# C3 Complement C3 alpha chain in Oryctolagus cuniculus

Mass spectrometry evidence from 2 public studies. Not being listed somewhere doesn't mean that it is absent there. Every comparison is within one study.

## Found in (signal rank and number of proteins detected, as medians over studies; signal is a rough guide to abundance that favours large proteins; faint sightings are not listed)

  heart left ventricle: #170 of 4300 (1 study)
  liver: #330 of 1100 (1 study)
  liver (Oryctolagus cuniculus with Rabbit haemorrhagic disease virus): #540 of 1200 (1 study)